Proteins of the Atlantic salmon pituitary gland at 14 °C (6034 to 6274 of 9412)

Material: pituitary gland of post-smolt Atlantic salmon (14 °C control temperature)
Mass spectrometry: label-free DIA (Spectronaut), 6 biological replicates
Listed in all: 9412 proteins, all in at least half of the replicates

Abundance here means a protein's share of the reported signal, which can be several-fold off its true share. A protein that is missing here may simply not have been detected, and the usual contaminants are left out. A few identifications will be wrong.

LOC106576879 (Kinesin light chain) — 9.9 ppm
rabgap1 (Rab GTPase-activating protein 1 isoform X1) — 9.9 ppm
LOC106586742 (Cytochrome c oxidase assembly factor 5) — 9.9 ppm
LOC106608945 (Probable N-acetyltransferase 16) — 9.9 ppm
LOC106589650 (PHD finger protein 10) — 9.9 ppm
LOC106582109 (Protein dopey-2-like) — 9.9 ppm
LOC106589017 (Thyroid hormone receptor-associated protein 3-like isoform X1) — 9.9 ppm
LOC106608268 (Zinc finger FYVE domain-containing protein 1-like) — 9.9 ppm
LOC106564866 (tRNA pseudouridine(55) synthase) — 9.9 ppm
LOC100380750 (3-phosphoinositide-dependent protein kinase 1) — 9.9 ppm
LOC106588577 (Type-4 ice-structuring protein-like) — 9.9 ppm
LOC106579666 (Uncharacterized protein LOC106579666) — 9.9 ppm
tgfbrap1 (Transforming growth factor-beta receptor-associated protein 1 isoform X1) — 9.9 ppm
LOC106588123 (60S ribosome subunit biogenesis protein NIP7 homolog) — 9.9 ppm
i2c3 (Protein argonaute-3) — 9.9 ppm
mthfd1l (formate--tetrahydrofolate ligase) — 9.9 ppm
CIB1 (Calcium and integrin-binding protein 1) — 9.9 ppm
CSRP2 (Cysteine and glycine-rich protein 2) — 9.9 ppm
LOC106565962 (Forkhead box protein J3-like) — 9.8 ppm
ptrf (Polymerase I and transcript release factor) — 9.8 ppm
LOC106601810 (Transducin beta-like protein 3) — 9.8 ppm
LOC106565100 (Pleckstrin homology domain-containing family A member 6-like isoform X1) — 9.8 ppm
LOC106577179 (Janus kinase and microtubule-interacting protein 3-like isoform X1) — 9.8 ppm
usp16 (Ubiquitin carboxyl-terminal hydrolase) — 9.8 ppm
LOC106570400 (CUB and sushi domain-containing protein 3-like isoform X1) — 9.8 ppm
LOC106581982 (UDP-glucuronate decarboxylase) — 9.8 ppm
LOC106570380 (Succinate dehydrogenase [ubiquinone] flavoprotein subunit, mitochondrial) — 9.8 ppm
LOC106568322 (Protein transport protein Sec31A-like isoform X1) — 9.8 ppm
LOC106613947 (Protein Hook homolog 1-like) — 9.8 ppm
LOC106587676 (Talin-2-like) — 9.8 ppm
LOC106581268 (28S ribosomal protein S23, mitochondrial-like) — 9.8 ppm
LOC106604062 (Inhibitor of apoptosis protein-like isoform X1) — 9.8 ppm
LOC106579286 (Inhibitor of nuclear factor kappa-B kinase subunit alpha) — 9.8 ppm
TIM13 (Mitochondrial import inner membrane translocase subunit) — 9.8 ppm
LOC106569188 (3-dehydrosphinganine reductase) — 9.8 ppm
LOC106567438 (Ubiquitin-like domain-containing CTD phosphatase 1) — 9.8 ppm
rab12 (Ras-related protein Rab-12) — 9.8 ppm
LOC106564609 (5-demethoxyubiquinone hydroxylase, mitochondrial) — 9.8 ppm
LOC106580442 (Ras association domain-containing protein 2-like isoform X1) — 9.8 ppm
LOC106573420 (Tetraspanin) — 9.8 ppm
LOC106587063 (Transporter) — 9.8 ppm
LOC106583335 (Inositol polyphosphate 1-phosphatase-like) — 9.8 ppm
LOC106568854 (PERQ amino acid-rich with GYF domain-containing protein 2-like isoform X1) — 9.8 ppm
LOC106613072 (Serpin H1-like) — 9.8 ppm
LOC106582583 (Thioredoxin domain-containing protein 3 homolog) — 9.8 ppm
LOC106602767 (Protein PAT1 homolog 1-like) — 9.8 ppm
LOC106570098 (Sorting nexin-27-like isoform X1) — 9.8 ppm
LOC106560290 (UDP-N-acetylhexosamine pyrophosphorylase-like isoform X1) — 9.8 ppm
TRM1 (tRNA (guanine(26)-N(2))-dimethyltransferase) — 9.8 ppm
LOC106561976 (GTP-binding protein RAD-like) — 9.8 ppm
LOC106583132 (DnaJ homolog subfamily C member 11-like) — 9.7 ppm
LOC106566329 (Synaptophysin-like) — 9.7 ppm
LOC106601830 (Tectonin beta-propeller repeat-containing protein 1-like) — 9.7 ppm
LOC106562089 (Copine-7-like isoform X1) — 9.7 ppm
MED20 (Mediator of RNA polymerase II transcription subunit 20) — 9.7 ppm
ANR46 (Ankyrin repeat domain-containing protein 46) — 9.7 ppm
LOC106603674 (Junctional adhesion molecule C-like) — 9.7 ppm
LOC106577844 (Phosphatidylinositol 3-kinase catalytic subunit type 3) — 9.7 ppm
LOC106576747 (Echinoderm microtubule-associated protein-like 4 isoform X1) — 9.7 ppm
LOC106590173 (UBX domain-containing protein 1-B isoform X1) — 9.7 ppm
cep131 (Centrosomal protein of 131 kDa isoform X1) — 9.7 ppm
LOC106610306 (Caspase-6-like isoform X1) — 9.7 ppm
LOC106580416 (Ras GTPase-activating-like protein IQGAP1 isoform X1) — 9.7 ppm
LOC106587419 (Prolyl 3-hydroxylase OGFOD1) — 9.7 ppm
lss (Terpene cyclase/mutase family member) — 9.7 ppm
LOC106577170 (Peptidyl-prolyl cis-trans isomerase) — 9.7 ppm
LOC106572151 (Large neutral amino acids transporter small subunit 1-like) — 9.7 ppm
LOC100195551 (protein-histidine N-methyltransferase) — 9.7 ppm
PIMT (Protein-L-isoaspartate O-methyltransferase) — 9.7 ppm
LOC106564743 (Transcription factor Sp2-like isoform X1) — 9.7 ppm
LOC106607244 (Phosphoinositide phospholipase C) — 9.7 ppm
LOC106560226 (Disabled homolog 1-like isoform X1) — 9.7 ppm
ubr1 (E3 ubiquitin-protein ligase) — 9.7 ppm
tmtc3 (dolichyl-phosphate-mannose--protein mannosyltransferase) — 9.7 ppm
LOC106602198 (Tumor suppressor candidate 3) — 9.7 ppm
LOC106600268 (Relaxin-3-like) — 9.6 ppm
p3h1 (procollagen-proline 3-dioxygenase) — 9.6 ppm
LOC106569196 (Hypoxanthine-guanine phosphoribosyltransferase-like isoform X2) — 9.6 ppm
mrps26 (28S ribosomal protein S26, mitochondrial) — 9.6 ppm
LOC106562850 (Lymphocyte-specific protein 1-like) — 9.6 ppm
abcb7 (ATP-binding cassette sub-family B member 7, mitochondrial) — 9.6 ppm
LOC106582372 (Phosphoinositide phospholipase C) — 9.6 ppm
baiap3 (BAI1-associated protein 3) — 9.6 ppm
LOC106565735 (Eukaryotic translation initiation factor 4E type 3 isoform X1) — 9.6 ppm
LOC106582012 (Importin subunit alpha) — 9.6 ppm
LOC106563782 (Unconventional myosin-Vb-like isoform X1) — 9.6 ppm
LOC106582299 (Unconventional myosin-Ib-like isoform X1) — 9.6 ppm
vcpip1 (ubiquitinyl hydrolase 1) — 9.6 ppm
LOC106610282 (Ras GTPase-activating protein-binding protein 2-like isoform X1) — 9.6 ppm
LOC106613973 (Methyltransferase-like protein 13 isoform X1) — 9.6 ppm
LOC106603001 (RNA transcription, translation and transport factor protein) — 9.6 ppm
PDLI4 (PDZ and LIM domain protein 4) — 9.6 ppm
LOC106603011 (EMILIN-1-like isoform X1) — 9.6 ppm
LOC106582358 (CLIP-associating protein 1-like isoform X1) — 9.6 ppm
GCP2 (Gamma-tubulin complex component) — 9.6 ppm
fbxl15 (F-box/LRR-repeat protein 15) — 9.6 ppm
LOC106581685 (Serum deprivation-response protein-like) — 9.6 ppm
LOC106565225 (V-set and transmembrane domain-containing protein 2-like protein) — 9.6 ppm
LOC106599977 (SURP and G-patch domain-containing protein 1-like) — 9.6 ppm
LOC106578613 (HECT-type E3 ubiquitin transferase) — 9.6 ppm
cssa04h17orf85 (Nuclear cap-binding protein subunit 3) — 9.6 ppm
tbc1d23 (TBC1 domain family member 23) — 9.6 ppm
ids (Iduronate 2-sulfatase isoform X1) — 9.6 ppm
ttc37 (Tetratricopeptide repeat protein 37) — 9.6 ppm
LOC106584306 (Neuroligin-1-like isoform X1) — 9.6 ppm
CB032 (CB1 cannabinoid receptor-interacting protein 1) — 9.6 ppm
LOC106602603 (tRNA-splicing endonuclease subunit Sen54-like isoform X1) — 9.6 ppm
LOC106604157 (Synaptopodin-like) — 9.6 ppm
LOC106573669 (Beta-2-syntrophin-like) — 9.5 ppm
LOC106586779 (phosphatidylinositol-3,4-bisphosphate 4-phosphatase) — 9.5 ppm
LOC106604248 (Sterol-4-alpha-carboxylate 3-dehydrogenase, decarboxylating-like) — 9.5 ppm
LOC106611338 (Serine/threonine protein phosphatase 2A regulatory subunit) — 9.5 ppm
cg057 (CG057 protein isoform X1) — 9.5 ppm
LOC106612446 (NADPH--cytochrome P450 reductase) — 9.5 ppm
LOC106573639 (Phosphatidylcholine-sterol acyltransferase-like) — 9.5 ppm
pp12c (Protein phosphatase 1 regulatory subunit) — 9.5 ppm
tmem209 (Transmembrane protein 209) — 9.5 ppm
LOC106605093 (Peroxisomal targeting signal 1 receptor-like isoform X1) — 9.5 ppm
LOC106569970 (Uncharacterized protein) — 9.5 ppm
LOC106611633 (Protein transport protein Sec24B-like isoform X1) — 9.5 ppm
LOC106600922 (Bromodomain-containing protein 4-like isoform X1) — 9.5 ppm
parvb (Beta-parvin isoform X2) — 9.5 ppm
LOC100380751 (Tenascin isoform X1) — 9.5 ppm
atrn (Attractin isoform X1) — 9.5 ppm
LOC106608435 (Uncharacterized protein LOC106608435) — 9.5 ppm
HPCL1 (Hippocalcin-like protein 1) — 9.5 ppm
PLCG (1-acyl-sn-glycerol-3-phosphate acyltransferase eta) — 9.5 ppm
DJC17 (DnaJ homolog subfamily C member 17) — 9.5 ppm
LOC106576863 (Stress-activated protein kinase JNK) — 9.5 ppm
LOC106577523 (Metastasis-associated protein MTA2-like isoform X1) — 9.5 ppm
LOC106572895 (Carbonic anhydrase 6-like) — 9.5 ppm
TBK1 (Serine/threonine-protein kinase TBK1) — 9.5 ppm
LOC106567251 (Rap1 GTPase-activating protein 1-like isoform X5) — 9.5 ppm
sdk2 (Protein sidekick-2 isoform X1) — 9.5 ppm
LOC106566833 (Properdin-like) — 9.5 ppm
LOC106613113 (28S ribosomal protein S22, mitochondrial-like) — 9.5 ppm
gskip (GSK3-beta interaction protein) — 9.5 ppm
ube2r2 (Ubiquitin-conjugating enzyme E2 R2 isoform X1) — 9.5 ppm
LOC106567442 (Clathrin interactor 1-like isoform X1) — 9.5 ppm
LOC106606157 (Lysophosphatidylcholine acyltransferase 1-like) — 9.5 ppm
LOC106583744 (Protein SSUH2 homolog) — 9.5 ppm
jam3 (Junctional adhesion molecule C isoform X1) — 9.4 ppm
LOC106580895 (Synaptosomal-associated protein) — 9.4 ppm
LOC106579549 (alanine transaminase) — 9.4 ppm
LOC106579373 (Transporter) — 9.4 ppm
LOC106609687 (protein-tyrosine-phosphatase) — 9.4 ppm
LOC106565324 (Guanine nucleotide exchange factor VAV2-like isoform X1) — 9.4 ppm
LOC106570533 (Insulin-like growth factor 2 mRNA-binding protein 3 isoform X1) — 9.4 ppm
tp53rk (non-specific serine/threonine protein kinase) — 9.4 ppm
LOC106563375 (Neuroligin-2-like isoform X1) — 9.4 ppm
cnnm3 (Metal transporter) — 9.4 ppm
vps72 (Vacuolar protein sorting-associated protein 72 homolog) — 9.4 ppm
LOC106607688 (Cytochrome c oxidase subunit 7A2, mitochondrial) — 9.4 ppm
M6PBP (Perilipin) — 9.4 ppm
LOC106562245 (Carboxypeptidase) — 9.4 ppm
vamp4 (Vesicle-associated membrane protein 4 isoform X1) — 9.4 ppm
hip1r (Huntingtin-interacting protein 1-related protein isoform X1) — 9.4 ppm
LOC106565894 (receptor protein-tyrosine kinase) — 9.4 ppm
LOC106612883 (Calpain-5-like isoform X1) — 9.4 ppm
LOC106584316 (Sulfhydryl oxidase) — 9.4 ppm
LOC106576657 (ELKS/Rab6-interacting/CAST family member 1-like) — 9.4 ppm
LOC106606425 (ethanolamine-phosphate cytidylyltransferase) — 9.4 ppm
nploc4 (Nuclear protein localization protein 4 homolog) — 9.4 ppm
LOC106589274 (Syntaxin-4-like) — 9.4 ppm
ARSB (Arylsulfatase B) — 9.4 ppm
LOC106601531 (Liprin-alpha-3-like) — 9.4 ppm
LOC106570147 (Protein PRRC2A-like) — 9.4 ppm
pggt1b (Geranylgeranyl transferase type-1 subunit beta) — 9.4 ppm
LOC106588433 (Inhibitor of growth protein) — 9.4 ppm
LOC106575763 (Arf-GAP with GTPase, ANK repeat and PH domain-containing protein 1) — 9.4 ppm
LOC106563260 (Nuclear pore complex protein Nup214-like isoform X1) — 9.4 ppm
LOC106574719 (Paraspeckle component 1) — 9.4 ppm
LOC106574458 (Nuclear receptor subfamily 4 group A member 2) — 9.4 ppm
fbxw12 (F-box/WD repeat-containing protein 12) — 9.4 ppm
LOC106579308 (Calcium-binding and coiled-coil domain-containing protein 2-like) — 9.4 ppm
LOC106584321 (Oxysterol-binding protein) — 9.3 ppm
LOC106609210 (protein-tyrosine-phosphatase) — 9.3 ppm
LOC106609478 (Pro-MCH 2-like) — 9.3 ppm
LOC106562346 (La-related protein 6-like) — 9.3 ppm
LOC106605451 (Transcriptional repressor p66-beta-like isoform X1) — 9.3 ppm
LOC106585594 (Metalloendopeptidase) — 9.3 ppm
LOC106566770 (Hexosyltransferase) — 9.3 ppm
LOC106576448 (T-complex protein 11-like protein 2 isoform X1) — 9.3 ppm
LOC106594630 (WD repeat domain phosphoinositide-interacting protein 1-like) — 9.3 ppm
LOC106567552 (CAP-Gly domain-containing linker protein 2-like isoform X1) — 9.3 ppm
LOC100286610 (Eukaryotic translation initiation factor 3 subunit C) — 9.3 ppm
LOC106562459 (Fibrillin-1-like) — 9.3 ppm
LOC106579528 (Ribosome biogenesis regulatory protein) — 9.3 ppm
LOC106603606 (Sodium/potassium-transporting ATPase subunit beta) — 9.3 ppm
LOC106595881 (Tetraspanin) — 9.3 ppm
vill (Villin-like protein) — 9.3 ppm
ISOC2 (Isochorismatase domain-containing protein 2, mitochondrial) — 9.3 ppm
pigq (Phosphatidylinositol N-acetylglucosaminyltransferase subunit Q) — 9.3 ppm
LOC106569218 (Cullin-1-like) — 9.3 ppm
LOC106584349 (Glypican-1-like) — 9.3 ppm
LOC106605802 (Regulation of nuclear pre-mRNA domain-containing protein 2-like) — 9.3 ppm
LOC106589505 (Uncharacterized protein LOC106589505 isoform X1) — 9.3 ppm
LOC106580667 (Sodium/potassium-transporting ATPase subunit beta) — 9.3 ppm
LOC106565861 (Guanine nucleotide-binding protein-like 3) — 9.3 ppm
LOC106610747 (Nuclear receptor-binding protein-like isoform X1) — 9.3 ppm
LOC106605061 (Plectin-like) — 9.3 ppm
LOC106565185 (5'-AMP-activated protein kinase subunit beta-1-like isoform X1) — 9.2 ppm
LOC106573038 (cAMP-dependent protein kinase type II-beta regulatory subunit-like isoform X1) — 9.2 ppm
fam73b (Protein FAM73B isoform X1) — 9.2 ppm
clcb (Clathrin light chain) — 9.2 ppm
wars2 (tryptophan--tRNA ligase) — 9.2 ppm
LOC106587541 (Transmembrane protein 9B-like) — 9.2 ppm
ranbp9 (Ran-binding protein 9 isoform X1) — 9.2 ppm
gad1 (Glutamate decarboxylase 1) — 9.2 ppm
LOC106567646 (Opioid-binding protein/cell adhesion molecule-like isoform X1) — 9.2 ppm
LOC100380654 (Periostin) — 9.2 ppm
LOC106573298 (Synembryn) — 9.2 ppm
LOC106611329 (Microtubule-associated protein RP/EB family member 3-like) — 9.2 ppm
LOC106609204 (Zinc finger protein 800-like) — 9.2 ppm
LOC106600978 (REST corepressor 1-like) — 9.2 ppm
LOC106581036 (Carboxypeptidase D-like isoform X1) — 9.2 ppm
LOC106610620 (RNA transcription, translation and transport factor protein) — 9.2 ppm
LOC106582529 (Neuropilin-2-like) — 9.2 ppm
rmdn3 (Regulator of microtubule dynamics protein 3) — 9.2 ppm
LOC106565077 (Solute carrier family 12 member 5-like isoform X1) — 9.2 ppm
LOC106600720 (Glycerophosphodiester phosphodiesterase domain-containing protein 3-like) — 9.2 ppm
LOC106609814 (Thyrotropin-releasing hormone-degrading ectoenzyme-like) — 9.2 ppm
elp2 (Elongator complex protein 2) — 9.2 ppm
PTTG (Pituitary tumor-transforming gene 1 protein-interacting protein) — 9.2 ppm
vamp7 (Vesicle-associated membrane protein 7) — 9.2 ppm
dcaf11 (DDB1- and CUL4-associated factor 11) — 9.2 ppm
LOC106581235 (Dehydrogenase/reductase SDR family member 13-like isoform X2) — 9.2 ppm
LOC106601583 (THAP domain-containing protein 1) — 9.2 ppm
LOC106561403 (Selenoprotein O) — 9.2 ppm
LOC106580156 (Drebrin-like protein B) — 9.2 ppm
LOC106562963 (Formin-binding protein 1-like isoform X1) — 9.2 ppm
LOC106579292 (Acyl-CoA synthetase family member 2, mitochondrial-like isoform X1) — 9.1 ppm
LOC106600742 (Protein spinster homolog 1-like) — 9.1 ppm
LOC106589091 (Protein FAM49A-like) — 9.1 ppm
LOC106580607 (E3 ubiquitin-protein ligase TRIM11-like) — 9.1 ppm
kiaa1147 (DENN domain-containing protein 11) — 9.1 ppm
LOC106589390 (Phosphatidylinositol 3,4,5-trisphosphate 3-phosphatase and dual-specificity protein phosphatase PTEN) — 9.1 ppm
LOC106572845 (Transporter) — 9.1 ppm
LOC106588714 (Adseverin-like) — 9.1 ppm
LOC106564872 (Sorting nexin-24-like isoform X1) — 9.1 ppm
bod1l1 (Biorientation of chromosomes in cell division protein 1-like 1) — 9.1 ppm